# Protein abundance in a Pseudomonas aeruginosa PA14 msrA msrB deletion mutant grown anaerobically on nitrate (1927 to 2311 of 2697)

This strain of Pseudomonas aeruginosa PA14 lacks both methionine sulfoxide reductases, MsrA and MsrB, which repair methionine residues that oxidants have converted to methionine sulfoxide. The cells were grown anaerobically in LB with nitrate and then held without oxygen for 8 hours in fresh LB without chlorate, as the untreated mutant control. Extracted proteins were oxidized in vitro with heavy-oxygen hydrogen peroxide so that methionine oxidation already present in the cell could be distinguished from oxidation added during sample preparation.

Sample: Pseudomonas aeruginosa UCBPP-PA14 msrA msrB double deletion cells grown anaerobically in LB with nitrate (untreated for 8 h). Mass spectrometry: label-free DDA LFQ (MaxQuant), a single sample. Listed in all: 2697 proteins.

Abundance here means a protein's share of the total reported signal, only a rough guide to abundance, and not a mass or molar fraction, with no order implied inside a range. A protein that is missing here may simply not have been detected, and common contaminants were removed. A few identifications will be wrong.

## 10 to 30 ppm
Symbol	Description
amiE	Aliphatic amidase
ampE	Transmembrane protein
ansA	L-asparaginase I
aotM	Arginine/ornithine transport protein AotM
aprD	Alkaline protease secretion protein AprD
betI	HTH-type transcriptional regulator BetI
bioC	Malonyl-[acyl-carrier protein] O-methyltransferase
bioH	Putative biotin biosynthesis protein bioH
bkdA2	2-oxoisovalerate dehydrogenase, beta subunit
braG	High-affinity branched-chain amino acid transport ATP-binding protein
ccmF	Cytochrome C-type biogenesis protein CcmF
cinA	Putative competence-damaged protein
clsA	Cardiolipin synthase A
cobB	Hydrogenobyrinate a,c-diamide synthase
cobJ	Precorrin-3 methylase CobJ
cpxR	Putative transcriptional regulator in 2-component system
ctpL	Putative chemotaxis transducer
dinG	ATP-dependent DNA helicase DinG
dut	Deoxyuridine 5'-triphosphate nucleotidohydrolase
dxr	1-deoxy-D-xylulose 5-phosphate reductoisomerase
fahA	Fumarylacetoacetase
fimU	Type 4 fimbrial biogenesis protein FimU
fixR	Putative short-chain alcohol dehydrogenase
flaG	Uncharacterized protein
flgE	Flagellar hook protein FlgE
fliF	Flagellar M-ring protein
fliH	Probable flagellar assembly protein
fliI	Flagellum-specific ATP synthase FliI
fliS	Flagellar secretion chaperone FliS
folA	Dihydrofolate reductase
folB	7,8-dihydroneopterin aldolase
fumC1	Fumarate hydratase class II
gltD	Glutamate synthase small chain
hisE	Phosphoribosyl-ATP pyrophosphatase
holC	DNA polymerase holoenzyme chi subunit
htrB	Lipid A biosynthesis lauroyltransferase
hvn	Putative halovibrin
hyi	Putative hydroxypyruvate isomerase
ispD	2-C-methyl-D-erythritol 4-phosphate cytidylyltransferase
ispE	4-diphosphocytidyl-2-C-methyl-D-erythritol kinase
ispH	4-hydroxy-3-methylbut-2-enyl diphosphate reductase
katB	Catalase
ksgA	Ribosomal RNA small subunit methyltransferase A
lap	Aminopeptidase
lasB	Elastase
ldhA	D-lactate dehydrogenase (Fermentative)
lexA	LexA repressor
lgt	Phosphatidylglycerol--prolipoprotein diacylglyceryl transferase
lhr1	Putative ATP-dependent DNA helicase
lipA	Lipoyl synthase
lipB	Octanoyltransferase
lldP	L-lactate permease
lolE	Putative lipoprotein releasing system, permease protein
lpxO1	Lipopolysaccharide biosynthetic protein LpxO1
lsfA	Alkyl hydroperoxide reductase C
maf-1	7-methyl-GTP pyrophosphatase
maiA	Maleylacetoacetate isomerase
malQ	4-alpha-glucanotransferase
metXS	Homoserine O-succinyltransferase
miaE	Putative tRNA-(Ms(2)io(6)a)-hydroxylase
mmsB	3-hydroxyisobutyrate dehydrogenase
modC	Molybdenum transport protein ModC
morB	Morphinone reductase
motA	Chemotaxis protein MotA
motC	Chemotaxis protein MotC
msrP	Protein-methionine-sulfoxide reductase catalytic subunit MsrP
mtr	Tryptophan-specific transport protein
murB	UDP-N-acetylenolpyruvoylglucosamine reductase
nagF	Phosphoenolpyruvate--protein phosphotransferase
nemO	Heme oxygenase
nirG	Siroheme decarboxylase
nqrB	Na(+)-translocating NADH-quinone reductase subunit B
nqrC	Na(+)-translocating NADH-quinone reductase subunit C
opmB	Putative outer membrane protein
opmD	Outer membrane protein
PA14_00070	D,D-heptose 1,7-bisphosphate phosphatase
PA14_00160	Putative tetratricopeptide repeat domain
PA14_00510	Putative hemagglutinin
PA14_00650	Cupin domain-containing protein
PA14_00925	OmpA-like domain-containing protein
PA14_01040	Putative secretion protein
PA14_01500	Putative transcriptional regulator
PA14_02020	Putative outer membrane porin
PA14_02090	Putative transcriptional regulator, TetR family
PA14_03250	DUF3375 domain-containing protein
PA14_03265	DUF4194 domain-containing protein
PA14_03480	Putative transcriptional regulator, GntR family
PA14_04290	Putative integral membrane protein
PA14_04640	Putative SAM-dependent methyltransferase
PA14_05130	Putative YGGT family protein
PA14_05400	Probable methylesterase
PA14_05600	Bifunctional (P)ppGpp synthetase/guanosine-3',5'-bis(Diphosphate) 3'-pyrophosphohydrolase
PA14_06010	DUF2780 domain-containing protein
PA14_06260	Putative transcriptional regulator, LysR family
PA14_06480	Putative hydrolase
PA14_06950	Putative transcriptional regulator, LuxR family
PA14_07300	Uncharacterized protein
PA14_07380	DUF6985 domain-containing protein
PA14_08210	Putative major tail protein V
PA14_08640	SPOR domain-containing protein
PA14_09610	Lactamase_B domain-containing protein
PA14_09660	Putative AMP-binding enzyme
PA14_10480	Putative transcriptional regulator
PA14_12740	DUF2076 domain-containing protein
PA14_12840	Possible acetyltransferase, GNAT family
PA14_12850	Probable acetyltransferase
PA14_13710	Multidrug transporter
PA14_13950	Uncharacterized protein
PA14_15830	Putative transcriptional regulator, GntR family
PA14_16600	Putative hydrolase, alpha/beta family
PA14_18060	Putative cytochrome B561
PA14_18600	Putative ABC transporter, ATP-binding protein
PA14_19030	DUF4349 domain-containing protein
PA14_19940	Secreted protein
PA14_20670	Putative glutamine synthetase
PA14_20860	Putative Tfp pilus assembly protein FimV
PA14_21190	cyclic-guanylate-specific phosphodiesterase
PA14_21320	Putative lysophospholipase
PA14_21510	3-isopropylmalate dehydratase
PA14_21700	Histidine kinase
PA14_22080	Possible resolvase
PA14_22270	Possible recombinase
PA14_22310	AB hydrolase-1 domain-containing protein
PA14_22460	Putative hydrolase, alpha/beta fold family
PA14_23050	Putative glucose-6-phosphate 1-epimerase
PA14_23730	Putative transcriptional regulator lysR family
PA14_24150	CN hydrolase domain-containing protein
PA14_24580	HTH cro/C1-type domain-containing protein
PA14_24960	Putative glycerol kinase
PA14_25130	PasA protein
PA14_25810	Putative oxidase
PA14_25990	Putative mMagnesium chelatase, subunit ChlI
PA14_26340	Putative membrane protein
PA14_26390	Putative iron transport system substrate-binding protein
PA14_26485	Probable oxidoreductase
PA14_27140	Putative ABC transporter, permease protein
PA14_27200	EF-P arginine rhamnosyltransferase
PA14_27710	Dehydrogenase
PA14_28440	Uncharacterized protein
PA14_28500	Acetyl-CoA carboxylase alpha subunit
PA14_28560	TNase-like domain-containing protein
PA14_28880	Uncharacterized protein
PA14_29150	CENP-V/GFA domain-containing protein
PA14_29240	Putative hydrolase
PA14_31840	Putative protease
PA14_32520	Putative flavin-dependent oxidoreductase
PA14_33870	DUF1654 domain-containing protein
PA14_34830	Putative regulatory protein
PA14_35720	RHH_1 domain-containing protein
PA14_35760	N-acetyltransferase domain-containing protein
PA14_35890	Putative aminotransferase
PA14_36190	Lipoprotein
PA14_36490	DUF2892 domain-containing protein
PA14_36520	Hemerythrin domain-containing protein
PA14_36550	Biotin carboxylase
PA14_36870	Putative short-chain dehydrogenase
PA14_36980	Putative outer membrane protein
PA14_37340	Glyoxylate carboligase
PA14_38220	Putative siderophore-interacting protein
PA14_38340	Putative ring-cleaving dioxygenase
PA14_38370	DUF3203 family protein
PA14_38580	Putative H+/gluconate symporter
PA14_39410	Putative acetyltransferase
PA14_39520	Putative hydroxylase large subunit
PA14_39530	Putative hydroxylase molybdopterin-containing subunit
PA14_39790	Uncharacterized protein
PA14_40150	Putative transcriptional regulator
PA14_40440	Putative transcriptional regulator, LysR family
PA14_40560	DUF3509 domain-containing protein
PA14_41140	Putative ABC transporter, permease protein
PA14_41150	Putative permease of ABC transporter
PA14_42150	Alpha-E domain-containing protein
PA14_42160	Circularly permuted ATP-grasp type 2 domain-containing protein
PA14_43030	Type VI secretion system contractile sheath large subunit
PA14_43540	Putative hydrolase
PA14_44160	Putative ATP-NAD kinase
PA14_44650	Uncharacterized protein
PA14_45150	Putative transcriptional regulator
PA14_45480	DUF2802 domain-containing protein
PA14_46240	Putative mechanosensitive ion channel family protein
PA14_46280	Uncharacterized protein
PA14_46440	Putative acetyltransferase
PA14_46750	Exo-alpha-sialidase
PA14_46880	Possible glutathione synthase
PA14_46900	Sn-glycerol-3-phosphate transporter
PA14_47240	Putative transcriptional regulator
PA14_47610	Putative transcriptional regulator
PA14_48020	Putative L-malate dehydrogenase
PA14_48710	DUF1857 family protein
PA14_48730	Putative pirin protein
PA14_49350	ThiF domain-containing protein
PA14_49630	Probable transcriptional regulator
PA14_49990	Transcriptional regulator SutA RNAP-binding domain-containing protein
PA14_50030	S4 domain-containing protein
PA14_50310	Possible sugar nucleotidyltransferase
PA14_50320	phosphoserine phosphatase
PA14_50600	Probable transcriptional regulator
PA14_50610	Probable short-chain dehydrogenase
PA14_50750	30S ribosomal protein S3
PA14_51010	RES domain-containing protein
PA14_51090	Probable short-chain dehydrogenase
PA14_51490	Nudix hydrolase domain-containing protein
PA14_51920	Acylphosphatase
PA14_53150	Probable ATP-binding/permease fusion ABC transporter
PA14_53900	Probable helicase
PA14_54510	Probable two-component response regulator
PA14_54810	YkuD domain-containing protein
PA14_54940	Putative siderophore biosynthesis enzyme
PA14_55810	Putative two-component response regulator
PA14_56090	Transmembrane protein
PA14_56420	Putative membrane protein
PA14_56890	Putative RND efflux transporter
PA14_58510	Putative transcriptional regulator, AsnC family
PA14_58690	DUF1631 domain-containing protein
PA14_59190	Uncharacterized protein
PA14_60560	DksA C4-type domain-containing protein
PA14_61190	Putative hemolysin activation/secretion protein
PA14_61410	3-dmu-9_3-mt domain-containing protein
PA14_61980	Chromosome partitioning protein
PA14_63360	Putative peroxiredoxin
PA14_63370	Putative glycine cleavage system H protein
PA14_63830	Putative N-hydroxyarylamine O-acetyltransferase
PA14_64900	Putative binding protein component of ABC transporter
PA14_65670	Putative esterase
PA14_66010	Putative oxidoreductase
PA14_66020	Metal ABC transporter ATPase
PA14_66150	GNAT family N-acetyltransferase
PA14_66800	GBBH-like_N domain-containing protein
PA14_66890	Polyhydroxyalkanoic acid system protein
PA14_67400	Putative ABC transporter, periplasmic substrate-binding protein
PA14_67440	Putative chlorohydrolase
PA14_67470	DUF924 domain-containing protein
PA14_67820	Putative divergent polysaccharide deacetylas
PA14_68640	Zn_protease domain-containing protein
PA14_69050	EVE domain-containing protein
PA14_70100	Putative Glycine/D-amino acid oxidase
PA14_70590	Helicase
PA14_71690	Putative acetyltransferase, GNAT family
PA14_72020	Glycosyltransferase
PA14_72050	Methyltransf_11 domain-containing protein
PA14_72230	Probable Na+/Pi symporter
PA14_72320	Putative spore maturation protein
PA14_73120	Putative periplasmic transport protein
pbpA	Peptidoglycan D,D-transpeptidase MrdA
pcaB	3-carboxy-cis,cis-muconate cycloisomerase
pcaD	Beta-ketoadipate enol-lactone hydrolase
pcpS	4-phosphopantetheinyl transferase EntD
pdhB	Putative pyruvate dehydrogenase E1 component, beta subunit
pdxY	Pyridoxal kinase PdxY
phaJ3	Putative (R)-specific enoyl-CoA hydratase
phnA	Putative alkylphosphonate uptake protein
phnW	2-aminoethylphosphonate--pyruvate transaminase
phoB	Phosphate regulon transcriptional regulatory protein PhoB
phuW	Cofac_haem_bdg domain-containing protein
pilI	Type IV pili signal transduction protein PilI
pilX	Type 4 fimbrial biogenesis protein PilX
pitA	Phosphate transporter
plsY	Glycerol-3-phosphate acyltransferase
potF	Putative periplasmic spermidine/putrescine-binding protein
poxB	Pyruvate dehydrogenase (Cytochrome)
ppiC1	Peptidyl-prolyl cis-trans isomerase C1
prmA	Ribosomal protein L11 methyltransferase
prmB	50S ribosomal protein L3 glutamine methyltransferase
rbsR	Ribose operon repressor RbsR
recN	DNA repair protein RecN
rhlA	Rhamnosyltransferase chain A
ribA	GTP cyclohydrolase-2
rimK	Probable alpha-L-glutamate ligase
rlmD	23S rRNA (uracil(1939)-C(5))-methyltransferase RlmD
rmd	Oxidoreductase Rmd
rnhA	Ribonuclease H
rosB	Putative potassium efflux protein
rpe	Ribulose-phosphate 3-epimerase
rpoH	RNA polymerase sigma factor RpoH
rrmA	rRNA methyltransferase
rsmJ	Ribosomal RNA small subunit methyltransferase J
ruvA	Holliday junction branch migration complex subunit RuvA
selB	Selenocysteine-specific elongation factor
sfsA	Sugar fermentation stimulation protein homolog
sigX	ECF sigma factor SigX
smtA	tRNA 5-carboxymethoxyuridine methyltransferase
tam	Trans-aconitate 2-methyltransferase
tesB	TesB, acyl-CoA thioesterase II
tgt	Queuine tRNA-ribosyltransferase
thiE	Thiamine-phosphate synthase
thrH	Homoserine kinase
trhO	tRNA uridine(34) hydroxylase
trmB	tRNA (guanine-N(7)-)-methyltransferase
trmD	tRNA (guanine-N(1)-)-methyltransferase
trmH	tRNA (cytidine(34)-2-O)-methyltransferase
trpF	N-(5'-phosphoribosyl)anthranilate isomerase
trpG	Anthranilate synthase component II
tsaC	Threonylcarbamoyl-AMP synthase
tsaD	tRNA N6-adenosine threonylcarbamoyltransferase
ubiC	Probable chorismate pyruvate-lyase
uhpA	Putative two-component response regulator
wbpX	Glycosyltransferase WbpX
wspD	CheW domain protein
xcpP	Secretion protein XcpP
xcpY	Type II secretion system protein L
xcpZ	Type II secretion system protein M
xseA	Exodeoxyribonuclease 7 large subunit
yaiW	Putative outer membrane lipoprotein
ybgC	4HBT domain-containing protein
ycbL	Lactamase_B domain-containing protein
ydgB	Oxidoreductase, short chain dehydrogenase/reductase
yeaG	Uncharacterized protein
yedI	Putative membrane protein
yhhF	Ribosomal RNA small subunit methyltransferase D
yhhJ	Putative permease of ABC transporter
yieF	Putative oxidoreductase
yjeF	Bifunctional NAD(P)H-hydrate repair enzyme
yjgQ	Putative permease
ylbA	Uncharacterized protein
yliJ	Probable glutathione S-transferase
yrkI	UPF0033 domain-containing protein
znuA	High-affinity zinc uptake system protein ZnuA

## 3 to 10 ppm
Gene name	Description
birA	Bifunctional ligase/repressor BirA
cobI	Precorrin-2 C(20)-methyltransferase
cobL	Precorrin-6y-dependent methyltransferase CobL
cyaA	Adenylate cyclase
dppA2	Di/tripeptide-binding protein 2
fdnI	Nitrate-inducible formate dehydrogenase, gamma subunit
fkbP-1	Peptidyl-prolyl cis-trans isomerase
glpT	Glycerol-3-phosphate transporter
holA	DNA polymerase III subunit delta
kdgA	2-dehydro-3-deoxy-phosphogluconate aldolase
nlpD	Putative lipoprotein NlpD
norR	Putative transcriptional regulator
opdB	Putative porin
PA14_01510	Putative plasmid stabilisation system protein
PA14_02290	Putative transcriptional regulator, LysR family
PA14_03190	DUF2875 domain-containing protein
PA14_04660	Putative signal transduction histidine kinase
PA14_07310	Putative hydrolase
PA14_07430	Peptidase M60 domain-containing protein
PA14_08030	Putative phage baseplate assembly protein
PA14_09950	Putative oxidoreductase
PA14_10190	Putative transcriptional regulator
PA14_11960	acidPPc domain-containing protein
PA14_14140	Glutathione S-transferase family protein
PA14_18080	Putative transcriptional regulator, TetR family
PA14_18180	Putative Antibiotic biosynthesis monooxygenase
PA14_21130	Putative outer membrane lipoprotein
PA14_22060	Putative patatin family protein
PA14_23810	Putative aspartate-semialdehyde dehydrogenase
PA14_24260	DUF2797 domain-containing protein
PA14_24380	DUF7939 domain-containing protein
PA14_24665	THUMP domain-containing protein
PA14_24840	Putative transcriptional regulator
PA14_25820	Putative lipoprotein
PA14_26610	Anti-sigma factor SbrR
PA14_28350	AB hydrolase-1 domain-containing protein
PA14_29120	DUF748 domain-containing protein
PA14_38720	Glycolipid-binding domain-containing protein
PA14_40110	Secreted protein
PA14_44320	Putative hydrolase
PA14_46150	Putative hydrolase
PA14_46980	Histidine kinase
PA14_48190	Putative transcriptional regulator
PA14_53980	2-methylaconitate cis-trans isomerase PrpF
PA14_55750	Putative chemotaxis transducer
PA14_56200	Putative lipoprotein
PA14_56870	DUF1513 domain-containing protein
PA14_57070	DUF481 domain-containing protein
PA14_59130	TIGR03761 family integrating conjugative element protein
PA14_61120	Putative xanthine dehydrogenase accessory factor X
PA14_63470	Putative methyltransferase
PA14_66350	Putative acyl-CoA dehydrogenase
PA14_67410	HutD family protein
PA14_68280	Probable dicarboxylate transporter
PA14_69330	Small-conductance mechanosensitive channel
PA14_69750	Putative transcriptional regulator
PA14_71000	Putative lycine betaine/L-proline ABC transporter, ATP-binding subunit
PA14_71700	Putative acetyltransferase, GNAT family
phaD	Poly(3-hydroxyalkanoic acid) depolymerase
pilS	Histidine kinase
potA	Spermidine/putrescine import ATP-binding protein PotA
ptpS	6-carboxy-5,6,7,8-tetrahydropterin synthase
queA	S-adenosylmethionine:tRNA ribosyltransferase-isomerase
slt	Putative soluble lytic transglycosylase
ttcA	tRNA-cytidine(32) 2-sulfurtransferase
ybaK	Cys-tRNA(Pro)/Cys-tRNA(Cys) deacylase
yeaZ	t(6)A37 threonylcarbamoyladenosine biosynthesis protein TsaB
yjcE	Putative putative Na(+)/H(+) exchanger protein